VPH1, V-type proton ATPase subunit a, vacuolar isoform in Saccharomyces cerevisiae [P32563]

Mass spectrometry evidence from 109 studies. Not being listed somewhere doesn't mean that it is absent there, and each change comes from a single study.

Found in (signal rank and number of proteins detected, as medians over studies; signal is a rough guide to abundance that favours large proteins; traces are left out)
- cultured cells: no. 440 of 2900 (89 studies, middle half 320 to 660)
- meiotic cells: no. 550 of 2600 (1 study)
- colonies: no. 660 of 2500 (1 study)

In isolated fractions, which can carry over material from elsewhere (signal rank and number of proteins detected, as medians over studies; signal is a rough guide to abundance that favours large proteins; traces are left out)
- cultured cells, vacuolar membrane: no. 2 of 2600 (1 study)
- cultured cells, vacuoles: no. 9 of 1600 (4 studies, 6 to 13)
- cultured cells, ER membranes, Rtn1 immunoisolation: no. 31 of 2300 (1 study)
- cultured cells, 6,000 g pellet: no. 50 of 4000 (1 study)
- cultured cells, carbonate-washed membranes: no. 87 of 2900 (1 study)
- cultured cells, 12,000 g pellet: no. 140 of 3600 (1 study)
- cultured cells, insoluble fraction: no. 130 of 3000 (2 studies, 120 to 140)
- cultured cells, 3,000 g pellet: no. 180 of 3900 (1 study)
- cultured cells, 1,000 g pellet: no. 210 of 3900 (1 study)
- cultured cells, mitochondria: no. 200 of 2800 (5 studies, 160 to 450)
- cultured cells, ribosomes: no. 160 of 1900 (1 study)
- cultured cells, 24,000 g pellet: no. 300 of 3400 (1 study)
- cultured cells, soluble fraction: no. 200 of 1500 (2 studies, 170 to 220)
- cultured cells, crude membranes: no. 300 of 3500 (1 study)
- cultured cells, nucleus: no. 410 of 3300 (1 study)
- cultured cells, chromatin: no. 780 of 4300 (2 studies, 520 to 1000)

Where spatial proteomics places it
- vacuole: yeast cells

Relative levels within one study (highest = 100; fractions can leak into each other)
- fractions of cultured cells: carbonate-washed membranes 100, ER membranes, Rtn1 immunoisolation 48, crude membranes 45, whole 17
- fractions of cultured cells: 100 kDa filter retentate 100
- fractions of cultured cells: 6,000 g pellet 100, 3,000 g pellet 48, 12,000 g pellet 44, 1,000 g pellet 37, down to cytosol 1

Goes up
- 42 °C for 30 min vs 25 °C — soluble fraction of Saccharomyces cerevisiae cultures — 2× (n=6)
- nitrogen limitation (C/N 30) vs carbon limitation — Saccharomyces cerevisiae chemostat cultures at dilution rate 0.2 per hour — 2.2× (n=2)
- nitrogen limitation (C/N 50) vs carbon limitation — Saccharomyces cerevisiae chemostat cultures at dilution rate 0.2 per hour — 2.6× (n=2)
- nitrogen limitation (C/N 115) vs carbon limitation — Saccharomyces cerevisiae chemostat cultures at dilution rate 0.2 per hour — 2.7× (n=2)

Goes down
- Zeocin vs untreated, in wild-type cells — chromatin fraction of alpha-factor G1-arrested Saccharomyces cerevisiae cells — 1.3× (n=3)
- 0.45 mM H2O2 (15 min) vs untreated, monosome fraction — sucrose gradient fractions of formaldehyde-crosslinked cytoplasmic extracts from Saccharomyces cerevisiae BY4741 cells — 3.1× (n=4)
- 10 mM 3-AT (15 min) vs untreated, monosome fraction — sucrose gradient fractions of formaldehyde-crosslinked cytoplasmic extracts from Saccharomyces cerevisiae BY4741 cells — 2.2× (n=4)
- desiccated and rehydrated soluble fraction vs total lysate — clarified lysate of Saccharomyces cerevisiae BY4742 cells from log-phase culture — 10× (n=3)

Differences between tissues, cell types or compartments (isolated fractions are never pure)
- pellet vs supernatant fraction, unstressed — high-speed sedimentation fractions of cross-linked lysate of Saccharomyces cerevisiae cells expressing Myc-tagged Tpk3 — 4.3× lower (n=3)
- Elo3-isolated ER membranes vs whole cell lysate — Saccharomyces cerevisiae cells expressing Elo3 bait grown in SCD complete medium — 13× higher (n=3)
- Rtn1-isolated ER membranes vs whole cell lysate — Saccharomyces cerevisiae cells expressing Rtn1 bait grown in SCD complete medium — 11× higher (n=3)